Title: CCT-beta (VIT_18s0001g00480), Vitis vinifera

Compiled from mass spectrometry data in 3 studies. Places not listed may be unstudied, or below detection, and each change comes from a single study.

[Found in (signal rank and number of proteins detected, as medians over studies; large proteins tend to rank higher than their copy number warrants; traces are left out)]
berry mesocarp | rank 250 of 1400 (1 study)
young leaf (Vitis vinifera with Grapevine red blotch virus) | rank 490 of 2400 (1 study)
berry skin | rank 340 of 1000 (1 study)
berry skin (Vitis vinifera with Vitis berlandieri with Vitis riparia) | rank 350 of 1000 (1 study)
young leaf | rank 550 of 2400 (1 study)
leaf (Vitis vinifera with Grapevine red blotch virus) | rank 790 of 3000 (1 study)
leaf petiole (Vitis vinifera with Grapevine red blotch virus) | rank 930 of 4000 (1 study)
leaf | rank 800 of 2900 (1 study)
leaf petiole | rank 1100 of 3900 (1 study)
berry skin (Vitis vinifera with Vitis labrusca) | rank 540 of 820 (1 study)

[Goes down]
veraison vs pre-veraison [berry mesocarp of Niagara Rosada grapevine]: 1.9× (n=3)
post-veraison vs pre-veraison [berry mesocarp of Niagara Rosada grapevine]: 2.1× (n=3)